# Oryza sativa LOC_Os03g16690 (Os03g0274000 protein)

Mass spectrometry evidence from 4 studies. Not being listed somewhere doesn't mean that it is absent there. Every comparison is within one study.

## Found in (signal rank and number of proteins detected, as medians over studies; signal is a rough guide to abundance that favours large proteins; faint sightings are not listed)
- leaf — no. 930 of 6200 (3 studies, 920 to 2100)
- leaf (Oryza sativa with Magnaporthe oryzae) — no. 590 of 2300 (1 study)
- shoot (Oryza sativa with Rhizoctonia solani) — no. 1100 of 4300 (1 study)
- shoot — no. 1100 of 4300 (1 study)

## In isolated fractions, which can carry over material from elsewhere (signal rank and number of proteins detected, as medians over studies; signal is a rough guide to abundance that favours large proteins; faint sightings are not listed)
- shoot, extracellular vesicles (Oryza sativa with Rhizoctonia solani) — no. 920 of 3300 (1 study)